## Caenorhabditis elegans acy-1 Adenylyl CYclase

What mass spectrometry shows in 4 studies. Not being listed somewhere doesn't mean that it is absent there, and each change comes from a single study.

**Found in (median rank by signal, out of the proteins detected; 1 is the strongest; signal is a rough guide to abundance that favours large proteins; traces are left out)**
* young adult	no. 3300 of 5400 (1 study)

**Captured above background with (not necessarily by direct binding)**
* streptavidin pull-downs from Caenorhabditis elegans worms | UFD-3 TurboID pull-down vs no TurboID control | 6.7x (n=3)
* streptavidin pull-downs from whole-worm lysates of Caenorhabditis elegans | SUTU-7::TurboID pull-down vs rab-3 promoter TurboID control pull-down | 3.6x (n=3)
* streptavidin pull-downs of biotinylated proteins from whole L4/young adult Caenorhabditis elegans MP3 strain | SUTU-7::TurboID pull-down vs SEC-61.B TurboID control | 3.8x (n=3)
* streptavidin pull-downs of biotinylated proteins from whole L4/young adult Caenorhabditis elegans MP3 strain | SUTU-7::TurboID pull-down in maco-1 mutant vs SEC-61.B TurboID control | 5.9x (n=3)